# Probable E3 ubiquitin-protein ligase MID2 (MID2) in Homo sapiens [Q9UJV3]

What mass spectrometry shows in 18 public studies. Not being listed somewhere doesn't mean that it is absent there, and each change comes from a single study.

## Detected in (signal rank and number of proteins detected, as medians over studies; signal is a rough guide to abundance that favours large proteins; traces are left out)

Hs 578T cells; no. 3700 of 5500 (1 study)
BT-549 cells; no. 4500 of 7500 (1 study)
GSC456 glioblastoma stem cells; no. 4700 of 7000 (1 study)
HFFF-TERT fibroblasts (Homo sapiens with human cytomegalovirus); no. 4800 of 7300 (1 study)
HEK293T cells; no. 5100 of 7700 (2 studies, 5000 to 5200)

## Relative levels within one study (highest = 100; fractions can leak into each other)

MCF7 cells 100, LCC2 cells 79, HCC1569 cells 66, HCC70 cells 63, down to BT-549 cells 36
MCF7 cells 100, HCC1419 cells 94, BT-20 cells 91, HCC1143 cells 64, down to SUM149PT cells 45

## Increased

day 1 vs day 0 of neuronal differentiation — H9 human embryonic stem cells differentiating into induced neurons by NGN2 induction — 1.3x (n=2)
day 12 vs day 0 of neuronal differentiation — H9 human embryonic stem cells differentiating into induced neurons by NGN2 induction — 1.5x (n=2)
penta ER-phagy receptor knockout vs wild type — human H9 embryonic stem cell-derived induced neurons at day 20 of differentiation — 1.7x (n=4)
co-culture with neural progenitor cells vs spheroids alone — human MCF-7 breast cancer cells FACS-sorted from 3D spheroids — 1.4x (n=4)
long-term estrogen deprivation vs parental regular medium — human MCF7 breast cancer cells — 2.4x (n=3)
reconditioning with whole blood vs decellularized — tissue-engineered human veins — 1.4x (n=15)

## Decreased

embryoid body differentiation vs undifferentiated stem cells — embryoid bodies differentiated from human HS980 embryonic stem cells vs human HS980 embryonic stem cells — 1.3x (n=3)
elesclomol with CuCl2 vs vehicle (DMSO) — human HT-1080 fibrosarcoma cells — 1.4x (n=3)
day 4 vs day 0 of neuronal differentiation — H9 human embryonic stem cells differentiating into induced neurons by NGN2 induction — 1.6x (n=2)

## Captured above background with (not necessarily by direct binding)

RAF1 catalytic domain-TurboID vs GFP-TurboID, both amino acid starved for 30 min — streptavidin pull-downs of biotinylated proteins from human cells with doxycycline-inducible TurboID fusions — 2.4x (n=3)
EPHB6-BirA*-FLAG pull-down vs YFP-BirA*-FLAG control — streptavidin pull-downs from human Flp-In T-REx HEK293 cells expressing BirA* fusion proteins, treated with tetracycline and biotin — quantified only in EPHB6 bait (n=3)

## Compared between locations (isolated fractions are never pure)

nucleus vs cytosol, resting cells — Homo sapiens CD4+ T cells — 1.9x lower (n=3)
membrane/organelle fraction vs cytosol, resting cells — Homo sapiens CD4+ T cells — 1.8x lower (n=3)

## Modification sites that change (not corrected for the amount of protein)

S116 phosphorylation (Q9UJV3): MRTX1257 (24 h) vs DMSO — human NCI-H358 lung cancer cells — 1.8x higher (n=4)
S116 phosphorylation (Q9UJV3): 10% serum (10 min) vs untreated — human HaCaT cells — 2.5x lower (n=4)
S116 phosphorylation (Q9UJV3): vvDD-IL2 vaccinia virus infection vs mock — human PANC-1 pancreatic carcinoma cells — 1.4x lower (n=4)